## CHLRE_09g394547v5 (CBM20 domain-containing protein), Chlamydomonas reinhardtii

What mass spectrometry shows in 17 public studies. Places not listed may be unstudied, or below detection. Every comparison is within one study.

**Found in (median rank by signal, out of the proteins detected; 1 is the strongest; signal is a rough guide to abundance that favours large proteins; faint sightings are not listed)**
- cultured cells  #1100 of 2600 (17 studies, middle half 860 to 1300)

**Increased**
- Chlamydomonas reinhardtii CC-4349 cells grown photoautotrophically | very low CO2 (24 h) vs high CO2, in wild type | 1.8-fold (n=6)
- Chlamydomonas reinhardtii CC-4349 cells grown photoautotrophically | very low CO2 (24 h) vs high CO2, in CP12 deletion mutant | 1.7-fold (n=6)